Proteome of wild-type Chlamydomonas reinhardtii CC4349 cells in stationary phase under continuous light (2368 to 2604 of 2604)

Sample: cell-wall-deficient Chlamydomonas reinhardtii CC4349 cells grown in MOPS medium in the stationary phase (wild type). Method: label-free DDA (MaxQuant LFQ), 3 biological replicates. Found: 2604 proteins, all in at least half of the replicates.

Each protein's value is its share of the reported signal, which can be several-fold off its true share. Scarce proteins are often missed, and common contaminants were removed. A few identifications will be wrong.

gene_name	protein_name	share (ppm)	seen_in
CHLRE_03g173000v5	Uncharacterized protein	10	3/3
CHLRE_17g733950v5	Endonuclease/exonuclease/phosphatase domain-containing protein	10	3/3
CHLRE_04g231614v5	Disease resistance R13L4/SHOC-2-like LRR domain-containing protein	10	3/3
CHLRE_12g487450v5	C2 Aida-type domain-containing protein	10	2/3
Cre09.g394880.t1.1		10	3/3
CHLRE_01g002250v5	N-acetyltransferase domain-containing protein	10	2/3
CHLRE_08g374950v5	DUF155 domain-containing protein	10	3/3
CHLRE_14g620350v5	3,4-dihydroxy-2-butanone-4-phosphate synthase	10	2/3
CHLRE_01g030950v5	EKC/KEOPS complex subunit CGI121	10	2/3
CHLRE_13g607550v5	Uncharacterized protein	10	2/3
CHLRE_03g206800v5	Major facilitator superfamily (MFS) profile domain-containing protein	10	2/3
CHLRE_16g678050v5	PWI domain-containing protein	10	2/3
CHLRE_03g199300v5	Activator of Hsp90 ATPase AHSA1-like N-terminal domain-containing protein	10	2/3
CHLRE_01g025400v5	Uncharacterized protein	10	3/3
CHLRE_06g310100v5	Protein kinase domain-containing protein	9.9	2/3
CHLRE_01g029000v5	Methyltransferase domain-containing protein	9.9	2/3
CHLRE_07g326250v5	Uncharacterized protein	9.9	3/3
CHLRE_17g709350v5	Uncharacterized protein	9.9	2/3
CHLRE_02g095111v5	Uncharacterized protein	9.9	2/3
CHLRE_09g410300v5	Uncharacterized protein	9.8	3/3
CHLRE_10g453350v5	RING-type domain-containing protein	9.8	3/3
CHLRE_05g244236v5	tRNA (adenine(58)-N(1))-methyltransferase	9.8	2/3
CHLRE_16g663400v5	Uncharacterized protein	9.8	2/3
CHLRE_17g699600v5	Uncharacterized protein	9.7	3/3
CHLRE_16g662300v5	Sm domain-containing protein	9.7	3/3
CHLRE_06g248800v5	Ribosome biogenesis protein SLX9	9.7	3/3
CHLRE_17g702650v5	HMG box domain-containing protein	9.7	3/3
CHLRE_01g057061v5	Uncharacterized protein	9.7	3/3
CHLRE_17g698650v5	Glutathione hydrolase	9.6	2/3
CHLRE_17g731350v5	Uncharacterized protein	9.5	2/3
CHLRE_13g577950v5	Charged multivesicular body protein 5	9.5	2/3
CHLRE_12g488100v5	UPF3 domain-containing protein	9.5	3/3
CHLRE_06g292500v5	Uncharacterized protein	9.5	3/3
CHLRE_10g453900v5	peptidylprolyl isomerase	9.4	2/3
CHLRE_02g110250v5	J domain-containing protein	9.4	3/3
CHLRE_06g260600v5	EF-hand domain-containing protein	9.4	3/3
CHLRE_02g111300v5	HNH nuclease domain-containing protein	9.4	2/3
CHLRE_07g345400v5	Cilia- and flagella-associated protein 70	9.3	3/3
CHLRE_08g362750v5	Endonuclease	9.3	3/3
CHLRE_10g424500v5	Ribokinase	9.3	2/3
CHLRE_06g298300v5	PROP1-like PPR domain-containing protein	9.3	3/3
CHLRE_10g417500v5	peptidylprolyl isomerase	9.3	2/3
CHLRE_02g095137v5	pyruvate dehydrogenase (NADP(+))	9.2	2/3
CHLRE_02g081600v5	procollagen-proline 4-dioxygenase	9.2	2/3
CHLRE_12g520450v5	ShKT domain-containing protein	9.2	2/3
CHLRE_16g665800v5	Starch synthase, chloroplastic/amyloplastic	9.2	2/3
CHLRE_14g618400v5	ABC transporter domain-containing protein	9.1	2/3
CHLRE_07g347150v5	Uncharacterized protein	9.1	2/3
CHLRE_13g604600v5	Small acidic protein-like domain-containing protein	9.1	3/3
CHLRE_10g462300v5	PX domain-containing protein	9.1	3/3
CHLRE_10g450879v5	Brix domain-containing protein	9	3/3
CHLRE_09g393650v5	Protein kinase domain-containing protein	9	3/3
CHLRE_03g148000v5	Uncharacterized protein	9	2/3
CHLRE_10g442200v5	Ketoreductase domain-containing protein	8.9	3/3
CHLRE_06g302850v5	DUF7798 domain-containing protein	8.9	3/3
CHLRE_06g278142v5	Uncharacterized protein	8.8	3/3
CHLRE_09g386350v5	Transcription elongation factor	8.8	3/3
CHLRE_01g026650v5	MoaB/Mog domain-containing protein	8.8	2/3
CHLRE_07g334250v5	SET domain-containing protein	8.8	2/3
CHLRE_10g452500v5	NUC153 domain-containing protein	8.8	3/3
CCS1	Cytochrome c biogenesis protein CCS1, chloroplastic	8.8	2/3
CHLRE_10g431850v5	Uncharacterized protein	8.8	2/3
CHLRE_13g569250v5	Uncharacterized protein	8.8	2/3
CHLRE_05g234667v5	Beta-adaptin appendage C-terminal subdomain domain-containing protein	8.7	3/3
CHLRE_13g588600v5	Kinesin motor domain-containing protein	8.7	3/3
CHLRE_03g176400v5	Protein kinase domain-containing protein	8.6	2/3
CHLRE_04g213905v5	RRM domain-containing protein	8.6	3/3
CHLRE_11g467692v5	Uncharacterized protein	8.6	2/3
CHLRE_06g306400v5	Aminotransferase class I/classII large domain-containing protein	8.6	2/3
CHLRE_06g279500v5	Uncharacterized protein	8.5	3/3
CHLRE_02g106550v5	Survival of motor neuron-related-splicing factor 30	8.4	2/3
CHLRE_14g630301v5	CRM domain-containing protein	8.3	2/3
CHLRE_19g750247v5	NnrU domain-containing protein	8.3	2/3
Cre09.g393400.t1.2		8.3	2/3
CHLRE_02g107750v5	Coenzyme Q-binding protein COQ10 START domain-containing protein	8.3	2/3
CHLRE_09g391838v5	Fungal lipase-type domain-containing protein	8.3	2/3
CHLRE_12g510000v5	Uncharacterized protein	8.2	2/3
CHLRE_12g549000v5	Pherophorin domain-containing protein	8.1	2/3
CHLRE_13g606850v5	Uncharacterized protein	8.1	2/3
CHLRE_06g292100v5	Uncharacterized protein	8.1	2/3
CHLRE_12g490850v5	Importin N-terminal domain-containing protein	8	3/3
CHLRE_13g573750v5	Uncharacterized protein	8	3/3
CHLRE_01g034380v5	RanBP2-type domain-containing protein	8	3/3
CHLRE_07g341100v5	Uncharacterized protein	7.9	3/3
CHLRE_11g467687v5	NmrA-like domain-containing protein	7.9	2/3
CHLRE_03g202561v5	PFU domain-containing protein	7.9	2/3
CHLRE_01g049600v5	CGL160/ATPI domain-containing protein	7.9	2/3
CHLRE_06g278500v5	tRNA (guanine(9)-N(1))-methyltransferase	7.9	3/3
CHLRE_14g613850v5	Uncharacterized protein	7.8	2/3
CHLRE_12g527050v5	CRAL-TRIO domain-containing protein	7.8	2/3
CHLRE_13g578150v5	4-hydroxy-4-methyl-2-oxoglutarate aldolase	7.8	3/3
CHLRE_16g683437v5	ELYS-like domain-containing protein	7.8	3/3
CHLRE_16g661350v5	Rubisco LSMT substrate-binding domain-containing protein	7.8	3/3
CHLRE_10g454100v5	Brix domain-containing protein	7.7	2/3
CHLRE_02g103000v5	Methyltransferase FkbM domain-containing protein	7.7	3/3
CHLRE_07g336850v5	Macro domain-containing protein	7.7	2/3
CHLRE_13g585350v5	Thioredoxin domain-containing protein	7.7	2/3
CHLRE_03g145887v5	Sec-independent protein translocase protein TatC	7.7	3/3
CHLRE_13g582250v5	Cytosolic endo-beta-N-acetylglucosaminidase TIM barrel domain-containing protein	7.6	2/3
CHLRE_09g412750v5	non-specific serine/threonine protein kinase	7.6	3/3
CHLRE_09g387250v5	Sulfotransferase	7.6	2/3
CHLRE_07g345300v5	UDP-N-acetylglucosamine diphosphorylase	7.4	3/3
CHLRE_16g656500v5	Phospholipid-transporting ATPase	7.4	2/3
CHLRE_05g234648v5	PHD finger-like domain-containing protein 5A	7.4	2/3
CHLRE_10g457400v5	PAS domain-containing protein	7.4	2/3
CHLRE_12g510150v5	Uncharacterized protein	7.3	3/3
CHLRE_12g547651v5	Uncharacterized protein	7.3	2/3
CHLRE_13g564400v5	Uncharacterized protein	7.3	3/3
CHLRE_09g393800v5	Uncharacterized protein	7.3	2/3
CHLRE_09g398215v5	Translation initiation factor 3 C-terminal domain-containing protein	7.2	3/3
CHLRE_12g552550v5	Uncharacterized protein	7.2	2/3
CHLRE_02g077800v5	Flagellar associated protein	7.2	2/3
CHLRE_08g358552v5	Uncharacterized protein	7.2	2/3
CHLRE_02g104550v5	Uncharacterized protein	7.2	3/3
CHLRE_06g282800v5	isocitrate lyase	7.1	3/3
CHLRE_12g526850v5	RNA helicase	7.1	2/3
CHLRE_14g617600v5	Protease Do-like PDZ domain-containing protein	7.1	2/3
CHLRE_10g466650v5	EF-hand domain-containing protein	7.1	2/3
CHLRE_09g405550v5	Mitochondrial import inner membrane translocase subunit Tim21	7.1	2/3
CHLRE_12g504150v5	Scaffold protein Nfu/NifU N-terminal domain-containing protein	7	2/3
CHLRE_12g555200v5	Transmembrane protein	7	3/3
CHLRE_12g495500v5	Uncharacterized protein	7	2/3
CHLRE_01g007950v5	Cytochrome P450	7	2/3
CHLRE_03g188550v5	ATP-dependent RNA helicase	7	3/3
CHLRE_02g097250v5	Importin N-terminal domain-containing protein	7	3/3
CHLRE_17g710300v5	Pherophorin domain-containing protein	7	2/3
CHLRE_06g266900v5	Uncharacterized protein	6.9	2/3
CHLRE_03g196450v5	Plus3 domain-containing protein	6.8	3/3
CHLRE_01g048050v5	DNA/pantothenate metabolism flavoprotein C-terminal domain-containing protein	6.8	2/3
CHLRE_09g388060v5	VDE lipocalin domain-containing protein	6.7	2/3
CHLRE_16g649400v5	PUA domain-containing protein	6.7	3/3
CHLRE_01g022350v5	ATP-dependent RNA helicase	6.7	2/3
CHLRE_10g462700v5	Pre-mRNA cleavage factor Im 25 kDa subunit	6.6	2/3
CHLRE_03g155051v5	sphinganine-1-phosphate aldolase	6.6	2/3
CHLRE_08g367350v5	SET domain-containing protein	6.6	2/3
CHLRE_03g146507v5	serine C-palmitoyltransferase	6.5	2/3
CHLRE_17g697050v5	Uncharacterized protein	6.5	2/3
CHLRE_12g541450v5	Ysc84 actin-binding domain-containing protein	6.5	3/3
CHLRE_07g329300v5	Mechanosensitive ion channel MscS domain-containing protein	6.5	2/3
CHLRE_09g410050v5	Sodium/potassium exporting P-type ATPase 1	6.5	2/3
CHLRE_16g687966v5	SAM domain-containing protein	6.5	3/3
CHLRE_02g095071v5	Uncharacterized protein	6.5	2/3
CHLRE_07g347250v5	Uncharacterized protein	6.4	3/3
CHLRE_15g639700v5	RAP domain-containing protein	6.4	2/3
CHLRE_11g475650v5	Uncharacterized protein	6.4	2/3
CHLRE_16g661900v5	ATP-dependent RNA helicase	6.4	3/3
CHLRE_03g145427v5	Protein-S-isoprenylcysteine O-methyltransferase	6.4	3/3
CHLRE_03g174500v5	Homeobox domain-containing protein	6.3	3/3
CHLRE_05g233303v5	UDP-glucose:glycoprotein glucosyltransferase	6.3	2/3
CHLRE_01g030250v5	3'(2'),5'-bisphosphate nucleotidase	6.3	2/3
CHLRE_03g211521v5	UspA domain-containing protein	6.3	3/3
CHLRE_06g283550v5	Caltractin	6.3	3/3
CHLRE_16g688526v5	Protein kinase domain-containing protein	6.2	3/3
CHLRE_09g401600v5	DNA/RNA-binding protein Alba-like domain-containing protein	6.1	2/3
CHLRE_16g686650v5	E3 UFM1-protein ligase 1 homolog	6.1	3/3
CHLRE_12g527850v5	Uncharacterized protein	6	2/3
CHLRE_07g323450v5	Uncharacterized protein	6	2/3
CHLRE_16g680944v5	CP-type G domain-containing protein	6	3/3
CHLRE_16g680450v5	DUF7906 domain-containing protein	6	3/3
CHLRE_17g712900v5	Uncharacterized protein	5.9	3/3
CHLRE_12g538850v5	EF-hand domain-containing protein	5.9	3/3
CHLRE_17g725750v5	TROVE domain-containing protein	5.9	2/3
CHLRE_14g629300v5	ubiquitinyl hydrolase 1	5.8	3/3
CHLRE_12g558250v5	V-SNARE coiled-coil homology domain-containing protein	5.8	2/3
CHLRE_07g325600v5	Glutaredoxin domain-containing protein	5.8	2/3
CHLRE_11g475050v5	Uncharacterized protein	5.7	3/3
CHLRE_07g328550v5	Pep3/Vps18 beta-propeller domain-containing protein	5.6	2/3
CHLRE_12g510950v5	Uncharacterized protein	5.5	2/3
CHLRE_01g010450v5	WW domain-containing protein	5.5	2/3
CHLRE_10g450650v5	C2 domain-containing protein	5.5	2/3
CHLRE_06g301450v5	Uncharacterized protein	5.4	2/3
Cre03.g144807.t1.1		5.4	2/3
CHLRE_16g684900v5	Uncharacterized protein	5.4	3/3
CHLRE_09g399550v5	U-box domain-containing protein	5.4	2/3
CHLRE_04g230830v5	UBX domain-containing protein	5.3	3/3
CHLRE_08g358751v5	Uncharacterized protein	5.3	2/3
CHLRE_17g738050v5	Uncharacterized protein	5.3	2/3
CHLRE_16g655650v5	SnoaL-like domain-containing protein	5.3	2/3
CHLRE_10g455700v5	Uncharacterized protein	5.3	3/3
CHLRE_03g175850v5	DNA-(apurinic or apyrimidinic site) endonuclease	5.2	3/3
CHLRE_11g467568v5	non-specific serine/threonine protein kinase	5.2	2/3
CHLRE_06g265850v5	PDZ domain-containing protein	5.1	2/3
CHLRE_12g544600v5	Uncharacterized protein	5.1	2/3
CHLRE_10g457000v5	Peptidylprolyl isomerase	5	3/3
CHLRE_03g194300v5	Phytoene synthase	5	3/3
CHLRE_09g398700v5	Uncharacterized protein	5	2/3
CHLRE_03g199550v5	DRBM domain-containing protein	4.9	2/3
CHLRE_13g570400v5	ARMET C-terminal domain-containing protein	4.9	2/3
CHLRE_02g083900v5	3'-5' exonuclease domain-containing protein	4.8	2/3
CHLRE_10g466700v5	Uncharacterized protein	4.7	2/3
CHLRE_13g605100v5	Phosphodiesterase	4.6	2/3
CHLRE_10g455500v5	Uncharacterized protein	4.6	2/3
CHLRE_12g536000v5	Phospholipid-transporting ATPase	4.6	2/3
CHLRE_04g215350v5	WD repeat-containing protein 75 second beta-propeller domain-containing protein	4.6	2/3
Cre10.g435250.t1.1		4.5	2/3
CHLRE_04g228650v5	Uncharacterized protein	4.5	2/3
CHLRE_12g499750v5	RRM domain-containing protein	4.5	2/3
CHLRE_14g618700v5	Small ribosomal subunit protein uS7 domain-containing protein	4.5	2/3
CHLRE_06g304550v5	Exonuclease domain-containing protein	4.4	3/3
CHLRE_04g214650v5	Glycosyl transferase 48 domain-containing protein	4.3	2/3
CHLRE_07g354551v5	Abnormal spindle-like microcephaly-associated protein ASH domain-containing protein	4.3	2/3
CHLRE_09g412150v5	Pentacotripeptide-repeat region of PRORP domain-containing protein	4.3	3/3
CHLRE_03g186150v5	Optic atrophy 3 protein	4.3	2/3
CHLRE_06g307200v5	Negatively light-regulated protein	4.3	2/3
CHLRE_03g152950v5	Pseudouridine synthase I TruA alpha/beta domain-containing protein	4.2	3/3
CHLRE_01g023300v5	Gfo/Idh/MocA-like oxidoreductase N-terminal domain-containing protein	4.1	2/3
CHLRE_09g398808v5	GRIP domain-containing protein	4	2/3
CHLRE_16g690450v5	Radial spoke protein 10	4	3/3
CHLRE_03g144647v5	Uncharacterized protein	3.9	3/3
CHLRE_10g449950v5	Uncharacterized protein	3.9	2/3
CHLRE_11g467639v5	Transcription factor 25	3.9	2/3
CHLRE_04g223000v5	RAVE complex protein Rav1 C-terminal domain-containing protein	3.9	3/3
CHLRE_09g386736v5	Cilia- and flagella-associated protein 44	3.9	2/3
CHLRE_10g423800v5	Uncharacterized protein	3.8	2/3
CHLRE_18g748397v5	Uncharacterized protein	3.8	3/3
CHLRE_05g247550v5	Glutathione S-transferase	3.8	2/3
CHLRE_05g244250v5	Dynein axonemal heavy chain 7	3.7	2/3
CHLRE_13g575250v5	Protein MON2 homolog	3.6	2/3
CHLRE_06g294700v5	PLAT domain-containing protein	3.6	2/3
CHLRE_03g197550v5	Uncharacterized protein	3.6	2/3
CHLRE_01g048750v5	PROP1-like PPR domain-containing protein	3.5	2/3
CHLRE_06g305000v5	Uncharacterized protein	3.4	2/3
CHLRE_06g286050v5	Mitochondrial carrier protein	3.4	2/3
CHLRE_16g695800v5	CBM20 domain-containing protein	3.3	2/3
CHLRE_14g612000v5	Protein kinase domain-containing protein	3.3	2/3
CHLRE_08g362200v5	Uncharacterized protein	3.2	2/3
CHLRE_05g247000v5	PHD-type domain-containing protein	3	3/3
CHLRE_12g552500v5	ZNF380 coiled-coil domain-containing protein	2.9	2/3
CHLRE_08g375084v5	PWI domain-containing protein	2.9	2/3
CHLRE_02g095121v5	RNA-binding S4 domain-containing protein	2.7	2/3
CHLRE_13g563850v5	Mitochondrial ribonuclease P catalytic subunit	2.6	3/3
CHLRE_09g402800v5	Uncharacterized protein	2.5	3/3
CHLRE_06g278261v5	Uncharacterized protein	2.2	2/3
CHLRE_06g257300v5	Uncharacterized protein	1.7	3/3
CHLRE_10g443650v5	TUG ubiquitin-like domain-containing protein	1.5	2/3
CHLRE_02g082450v5	Uncharacterized protein	1.4	3/3
CHLRE_17g741550v5	Cwf19-like C-terminal domain-containing protein	1.4	2/3